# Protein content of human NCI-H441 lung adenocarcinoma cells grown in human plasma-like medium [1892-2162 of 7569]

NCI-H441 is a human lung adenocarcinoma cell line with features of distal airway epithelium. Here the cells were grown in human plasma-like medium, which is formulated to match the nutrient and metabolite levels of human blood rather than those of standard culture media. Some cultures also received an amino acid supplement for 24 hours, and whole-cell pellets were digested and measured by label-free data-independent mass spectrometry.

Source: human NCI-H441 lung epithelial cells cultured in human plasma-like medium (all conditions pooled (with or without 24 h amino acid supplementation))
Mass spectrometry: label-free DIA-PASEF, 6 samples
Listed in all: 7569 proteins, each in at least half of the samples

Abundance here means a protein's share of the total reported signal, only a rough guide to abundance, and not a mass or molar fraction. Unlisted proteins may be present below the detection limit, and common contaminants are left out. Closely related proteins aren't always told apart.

Gene name	Protein	Share (ppm)
NDUFB3	NADH dehydrogenase [ubiquinone] 1 beta subcomplex subunit 3	84
CUL5	Cullin-5	84
STING1	Stimulator of interferon genes protein	84
GM2A	Ganglioside GM2 activator	83
PEX11B	Peroxisomal membrane protein 11B	83
DNAJC7	DnaJ homolog subfamily C member 7	83
RAB8A	Ras-related protein Rab-8A	83
CD46	Membrane cofactor protein	83
ACACA	Acetyl-CoA carboxylase 1	83
INPP4B	Inositol polyphosphate 4-phosphatase type II	83
MTHFS	5-formyltetrahydrofolate cyclo-ligase	83
PDE12	2',5'-phosphodiesterase 12	83
INF2	Inverted formin-2	83
CHMP2A	Charged multivesicular body protein 2a	83
QTRT1	Queuine tRNA-ribosyltransferase catalytic subunit 1	83
GOLGA2	Golgin subfamily A member 2	82
PREB	Guanine nucleotide-exchange factor SEC12	82
SPAG9	C-Jun-amino-terminal kinase-interacting protein 4	82
PRPS2	Ribose-phosphate pyrophosphokinase 2	82
CIAPIN1	Anamorsin	82
HDHD5	Haloacid dehalogenase-like hydrolase domain-containing 5	82
POLR2C	DNA-directed RNA polymerase II subunit RPB3	82
MAPK3	Mitogen-activated protein kinase 3	82
MAN1A1	Mannosyl-oligosaccharide 1,2-alpha-mannosidase IA	82
CRIP1	Cysteine-rich protein 1	82
EPPK1	Epiplakin	82
MGAT2	Alpha-1,6-mannosyl-glycoprotein 2-beta-N-acetylglucosaminyltransferase	82
NOC3L	Nucleolar complex protein 3 homolog	81
DECR2	Peroxisomal 2,4-dienoyl-CoA reductase [(3E)-enoyl-CoA-producing]	81
NHERF1	Na(+)/H(+) exchange regulatory cofactor NHE-RF1	81
RETREG3	Reticulophagy regulator 3	81
FAF1	FAS-associated factor 1	81
SCEL	Sciellin	81
DDI2	Protein DDI1 homolog 2	81
TMA7	Translation machinery-associated protein 7	81
EDC4	Enhancer of mRNA-decapping protein 4	81
UBA3	NEDD8-activating enzyme E1 catalytic subunit	81
FTL	Ferritin light chain	81
CHURC1	Protein Churchill	81
CSTF3	Cleavage stimulation factor subunit 3	81
EXOSC4	Exosome complex component RRP41	81
SULT2B1	Sulfotransferase 2B1	81
DNAAF5	Dynein axonemal assembly factor 5	81
EI24	Etoposide-induced protein 2.4 homolog	81
TMEM165	Putative divalent cation/proton antiporter TMEM165	81
SCRN1	Secernin-1	81
RRM1	Ribonucleoside-diphosphate reductase large subunit	81
FAHD2A	Oxaloacetate tautomerase FAHD2A, mitochondrial	81
UROD	Uroporphyrinogen decarboxylase	81
EPDR1	Mammalian ependymin-related protein 1	81
COPS7B	COP9 signalosome complex subunit 7b	80
LSM8	U6 snRNA-associated Sm-like protein LSm8	80
PRKAR2A	cAMP-dependent protein kinase type II-alpha regulatory subunit	80
RRAGC	Ras-related GTP-binding protein C	80
MRPL44	Large ribosomal subunit protein mL44	80
MAPK14	Mitogen-activated protein kinase 14	80
ADPRS	ADP-ribosylhydrolase ARH3	80
SPRYD4	SPRY domain-containing protein 4	80
SHMT1	Serine hydroxymethyltransferase, cytosolic	80
ARFGAP1	ADP-ribosylation factor GTPase-activating protein 1	80
MRPL23	Large ribosomal subunit protein uL23m	80
SELENOF	Selenoprotein F	80
NUDCD2	NudC domain-containing protein 2	80
SHPK	Sedoheptulokinase	80
ACSF2	Medium-chain acyl-CoA ligase ACSF2, mitochondrial	80
ATG3	Ubiquitin-like-conjugating enzyme ATG3	80
NMI	N-myc-interactor	80
UBFD1	Ubiquitin domain-containing protein UBFD1	80
MRPL47	Large ribosomal subunit protein uL29m	80
CBFB	Core-binding factor subunit beta	80
SUN2	SUN domain-containing protein 2	80
FDXR	NADPH:adrenodoxin oxidoreductase, mitochondrial	80
MACF1	Microtubule-actin cross-linking factor 1, isoforms 1/2/3/4/5	79
SART1	U4/U6.U5 tri-snRNP-associated protein 1	79
EBP	3-beta-hydroxysteroid-Delta(8),Delta(7)-isomerase	79
ECE1	Endothelin-converting enzyme 1	79
RAB22A	Ras-related protein Rab-22A	79
CLIC2	Chloride intracellular channel protein 2	79
CUL1	Cullin-1	79
MPRIP	Myosin phosphatase Rho-interacting protein	79
ABCF2	ATP-binding cassette sub-family F member 2	79
NLRP2	NACHT, LRR and PYD domains-containing protein 2	79
MRPS15	Small ribosomal subunit protein uS15m	79
GTF2B	Transcription initiation factor IIB	79
CDK2	Cyclin-dependent kinase 2	79
CELF1	CUGBP Elav-like family member 1	79
WDR82	WD repeat-containing protein 82	79
BABAM2	BRISC and BRCA1-A complex member 2	79
CDK5	Cyclin-dependent kinase 5	79
DFFA	DNA fragmentation factor subunit alpha	79
CNP	2',3'-cyclic-nucleotide 3'-phosphodiesterase	79
CPSF3	Cleavage and polyadenylation specificity factor subunit 3	78
RPA3	Replication protein A 14 kDa subunit	78
ERAP2	Endoplasmic reticulum aminopeptidase 2	78
SPDL1	Protein Spindly	78
WDR43	WD repeat-containing protein 43	78
MVB12A	Multivesicular body subunit 12A	78
SKIC8	Superkiller complex protein 8	78
SCYL1	N-terminal kinase-like protein	78
PSMF1	Proteasome inhibitor PI31 subunit	78
EIF2B4	Translation initiation factor eIF2B subunit delta	78
PAAF1	Proteasomal ATPase-associated factor 1	78
NUP43	Nucleoporin Nup43	78
FKBP5	Peptidyl-prolyl cis-trans isomerase FKBP5	78
PRKAA1	5'-AMP-activated protein kinase catalytic subunit alpha-1	78
PTPN11	Tyrosine-protein phosphatase non-receptor type 11	78
XRCC1	DNA repair protein XRCC1	78
POLR1C	DNA-directed RNA polymerases I and III subunit RPAC1	78
MRGBP	MRG/MORF4L-binding protein	78
SMC4	Structural maintenance of chromosomes protein 4	78
ZNF185	Zinc finger protein 185	78
NOC2L	Nucleolar complex protein 2 homolog	78
MPI	Mannose-6-phosphate isomerase	78
CHD4	Chromodomain-helicase-DNA-binding protein 4	78
SMPDL3B	Acid sphingomyelinase-like phosphodiesterase 3b	78
CHMP1B	Charged multivesicular body protein 1b	78
TRAPPC3	Trafficking protein particle complex subunit 3	78
PTP4A2	Protein tyrosine phosphatase type IVA 2	78
SAMHD1	Deoxynucleoside triphosphate triphosphohydrolase SAMHD1	78
PIGK	GPI-anchor transamidase	78
PPP1R8	Nuclear inhibitor of protein phosphatase 1	78
RPS6KB2	Ribosomal protein S6 kinase beta-2	77
ALDH4A1	Delta-1-pyrroline-5-carboxylate dehydrogenase, mitochondrial	77
CAV2	Caveolin-2	77
MPC2	Mitochondrial pyruvate carrier 2	77
WDR75	WD repeat-containing protein 75	77
USP9X	Ubiquitin carboxyl-terminal hydrolase 9X	77
RAD21	Double-strand-break repair protein rad21 homolog	77
NUP37	Nucleoporin Nup37	77
SNX9	Sorting nexin-9	77
NEK9	Serine/threonine-protein kinase Nek9	77
WLS	Protein wntless homolog	77
NUP214	Nuclear pore complex protein Nup214	77
MRPS5	Small ribosomal subunit protein uS5m	77
LPP	Lipoma-preferred partner	77
PMVK	Phosphomevalonate kinase	77
WDR36	WD repeat-containing protein 36	77
DDX39A	ATP-dependent RNA helicase DDX39A	77
TIMM23	Mitochondrial import inner membrane translocase subunit Tim23	76
IGF2R	Cation-independent mannose-6-phosphate receptor	76
CLIP1	CAP-Gly domain-containing linker protein 1	76
ARHGEF1	Rho guanine nucleotide exchange factor 1	76
IST1	IST1 homolog	76
DBI	Acyl-CoA-binding protein	76
SNX6	Sorting nexin-6	76
TIMM13	Mitochondrial import inner membrane translocase subunit Tim13	76
HMBS	Porphobilinogen deaminase	76
NUP107	Nuclear pore complex protein Nup107	76
BCL10	B-cell lymphoma/leukemia 10	76
VPS4A	Vacuolar protein sorting-associated protein 4A	76
GATD1	Glutamine amidotransferase-like class 1 domain-containing protein 1	76
SHTN1	Shootin-1	76
PM20D2	Xaa-Arg dipeptidase	76
TMEM126A	Transmembrane protein 126A	76
ENY2	Transcription and mRNA export factor ENY2	76
MRPL27	Large ribosomal subunit protein bL27m	76
MEAK7	MTOR-associated protein MEAK7	76
ARMCX3	Armadillo repeat-containing X-linked protein 3	76
TM7SF2	Delta(14)-sterol reductase TM7SF2	76
TJP2	Tight junction protein 2	76
HACD2	Very-long-chain (3R)-3-hydroxyacyl-CoA dehydratase 2	75
ESF1	ESF1 homolog	75
DLG1	Disks large homolog 1	75
RAB1B	Ras-related protein Rab-1B	75
GALNT2	Polypeptide N-acetylgalactosaminyltransferase 2	75
HEATR3	HEAT repeat-containing protein 3	75
LZIC	Protein LZIC	75
TAPBP	Tapasin	75
NDRG3	Protein NDRG3	75
ALG1	Chitobiosyldiphosphodolichol beta-mannosyltransferase	75
PEF1	Peflin	75
POLR2B	DNA-directed RNA polymerase II subunit RPB2	75
NUP153	Nuclear pore complex protein Nup153	75
TBCD	Tubulin-specific chaperone D	75
ADAM10	Disintegrin and metalloproteinase domain-containing protein 10	75
ARRB1	Beta-arrestin-1	75
ZPR1	Zinc finger protein ZPR1	75
EXOC3	Exocyst complex component 3	75
PAPOLA	Poly(A) polymerase alpha	75
UBE2Z	Ubiquitin-conjugating enzyme E2 Z	75
PIGU	GPI-anchor transamidase component PIGU	74
EMC2	ER membrane protein complex subunit 2	74
RRP15	RRP15-like protein	74
PNPO	Pyridoxine-5'-phosphate oxidase	74
ZC3HAV1	Zinc finger CCCH-type antiviral protein 1	74
PDCD4	Programmed cell death protein 4	74
RBFOX2	RNA binding protein fox-1 homolog 2	74
SRC	Proto-oncogene tyrosine-protein kinase Src	74
THYN1	Thymocyte nuclear protein 1	74
FERMT2	Fermitin family homolog 2	74
L2HGDH	L-2-hydroxyglutarate dehydrogenase, mitochondrial	74
AAAS	Aladin	74
SMC2	Structural maintenance of chromosomes protein 2	74
EMC4	ER membrane protein complex subunit 4	74
POP1	Ribonucleases P/MRP protein subunit POP1	74
DUSP3	Dual specificity protein phosphatase 3	74
MVD	Diphosphomevalonate decarboxylase	74
QNG1	Queuosine 5'-phosphate N-glycosylase/hydrolase	74
FN1	Fibronectin	74
CUL2	Cullin-2	74
PICALM	Phosphatidylinositol-binding clathrin assembly protein	74
ROCK2	Rho-associated protein kinase 2	74
NDUFS7	NADH dehydrogenase [ubiquinone] iron-sulfur protein 7, mitochondrial	74
PITHD1	PITH domain-containing protein 1	74
CTPS2	CTP synthase 2	73
NRAS	GTPase NRas	73
TOP2B	DNA topoisomerase 2-beta	73
PARD6B	Partitioning defective 6 homolog beta	73
UFC1	Ubiquitin-fold modifier-conjugating enzyme 1	73
AFDN	Afadin	73
B4GALT1	Beta-1,4-galactosyltransferase 1	73
OPA1	Dynamin-like GTPase OPA1, mitochondrial	73
CEBPZ	CCAAT/enhancer-binding protein zeta	73
SEC62	Translocation protein SEC62	73
MRE11	Double-strand break repair protein MRE11	73
NDUFV3	NADH dehydrogenase [ubiquinone] flavoprotein 3, mitochondrial	73
GOLT1B	Vesicle transport protein GOT1B	73
SPNS1	Protein spinster homolog 1	73
DYNC1I2	Cytoplasmic dynein 1 intermediate chain 2	73
LYAR	Cell growth-regulating nucleolar protein	73
UBE2O	(E3-independent) E2 ubiquitin-conjugating enzyme	73
FBXO2	F-box only protein 2	73
AFG2A	ATPase family gene 2 protein homolog A	73
MRPL4	Large ribosomal subunit protein uL4m	73
AP3D1	AP-3 complex subunit delta-1	73
ACOT1	Acyl-coenzyme A thioesterase 1	73
TPP1	Tripeptidyl-peptidase 1	72
ZRANB2	Zinc finger Ran-binding domain-containing protein 2	72
HGS	Hepatocyte growth factor-regulated tyrosine kinase substrate	72
EMC6	ER membrane protein complex subunit 6	72
DCK	Deoxycytidine kinase	72
PPIG	Peptidyl-prolyl cis-trans isomerase G	72
DNPH1	5-hydroxymethyl-dUMP N-hydrolase	72
MIX23	Protein MIX23	72
UBE3C	Ubiquitin-protein ligase E3C	72
SUMF2	Inactive C-alpha-formylglycine-generating enzyme 2	72
DNAJC2	DnaJ homolog subfamily C member 2	72
CGN	Cingulin	72
POLR1A	DNA-directed RNA polymerase I subunit RPA1	72
MACROD1	ADP-ribose glycohydrolase MACROD1	72
PRRC2C	Protein PRRC2C	72
UBE3A	Ubiquitin-protein ligase E3A	72
RGS10	Regulator of G-protein signaling 10	72
SLC27A4	Long-chain fatty acid transport protein 4	72
SH3GLB1	Endophilin-B1	72
EPS15L1	Epidermal growth factor receptor substrate 15-like 1	72
RRP12	RRP12-like protein	72
NDUFA12	NADH dehydrogenase [ubiquinone] 1 alpha subcomplex subunit 12	72
MMS19	MMS19 nucleotide excision repair protein homolog	72
PDZD11	PDZ domain-containing protein 11	72
CPT2	Carnitine O-palmitoyltransferase 2, mitochondrial	72
HDHD3	Haloacid dehalogenase-like hydrolase domain-containing protein 3	72
RRP9	U3 small nucleolar RNA-interacting protein 2	71
KIAA2013	Uncharacterized protein KIAA2013	71
NUP35	Nucleoporin NUP35	71
MRPL18	Large ribosomal subunit protein uL18m	71
RAB3GAP1	Rab3 GTPase-activating protein catalytic subunit	71
RRAGA	Ras-related GTP-binding protein A	71
STAMBP	STAM-binding protein	71
BIN1	Myc box-dependent-interacting protein 1	71
ATP6V1C1	V-type proton ATPase subunit C 1	71
MELTF	Melanotransferrin	71
KDSR	3-ketodihydrosphingosine reductase	71
TMEM192	Transmembrane protein 192	71
RAP1GDS1	Rap1 GTPase-GDP dissociation stimulator 1	71
DDAH2	Putative hydrolase DDAH2	71
NSA2	Ribosome biogenesis protein NSA2 homolog	71
MYH10	Myosin-10	71
SAE1	SUMO-activating enzyme subunit 1	71
SF3A2	Splicing factor 3A subunit 2	71
UBE2L6	Ubiquitin/ISG15-conjugating enzyme E2 L6	71